Staphylococcus aureus SAOUHSC_00686 (Uncharacterized protein)

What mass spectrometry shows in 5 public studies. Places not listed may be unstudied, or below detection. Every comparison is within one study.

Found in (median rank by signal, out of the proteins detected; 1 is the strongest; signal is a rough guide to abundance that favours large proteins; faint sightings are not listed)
cultured cells: #560 of 1500 (4 studies, 360 to 1100)

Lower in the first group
A549 cell infection environment vs TSB medium [ciprofloxacin-sensitive Staphylococcus aureus (strain NCTC 8325 background)]: 2.4-fold (n=3)
ciprofloxacin-resistant vs ciprofloxacin-sensitive strain, both in TSB medium [ciprofloxacin-resistant Staphylococcus aureus (strain NCTC 8325 background) vs ciprofloxacin-sensitive Staphylococcus aureus (strain NCTC 8325 background)]: 2.2-fold (n=3)
monensin-resistant mutant 2 vs susceptible parent strain [Staphylococcus aureus USA300 JE2 strains grown in Mueller-Hinton broth]: 2.4-fold (n=2)
monensin-resistant mutant 4 vs susceptible parent strain [Staphylococcus aureus USA300 JE2 strains grown in Mueller-Hinton broth]: 2.1-fold (n=2)